Equus caballus HIGD1A – HIG1 domain family member 1A-like protein

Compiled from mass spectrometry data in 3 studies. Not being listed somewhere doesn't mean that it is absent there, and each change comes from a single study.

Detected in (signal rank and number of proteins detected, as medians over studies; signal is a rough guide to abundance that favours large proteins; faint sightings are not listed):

* right atrium	no. 1600 of 3900 (2 studies, 900 to 2200)
* left atrium	no. 1600 of 3100 (3 studies, 860 to 2200)
* left ventricle	no. 1900 of 3600 (2 studies, 850 to 2900)
* right ventricle	no. 2900 of 4600 (1 study)